**Homo sapiens ZNF587B (Zinc finger protein 587B) [E7ETH6]**

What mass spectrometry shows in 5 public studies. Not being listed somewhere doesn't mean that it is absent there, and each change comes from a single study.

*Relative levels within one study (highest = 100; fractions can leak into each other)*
• 697 cells 100, MHH-CALL-3 cells 94, P12-ICHIKAWA cells 84, NALM-6 cells 83, down to Jurkat cells 38

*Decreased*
• covalent PIN1 inhibitor CL41 vs DMSO — cultured human cells — 1.5-fold (n=2)
• covalent PIN1 inhibitor CL71 vs DMSO — cultured human cells — 1.5-fold (n=2)
• Ngn2-induced neurons (18 days) vs hiPSCs — human hiPSC-derived Ngn2-induced neurons vs human hiPSCs — 9.8-fold (n=2)
• day 3 of neuronal differentiation vs undifferentiated iPSCs — human KOLF2.1J iPSCs differentiated into neurons in culture — 2.7-fold (n=5)

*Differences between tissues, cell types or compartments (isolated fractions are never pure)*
• nucleus vs cytosol, resting cells — Homo sapiens CD4+ T cells — 4.2-fold higher (n=3)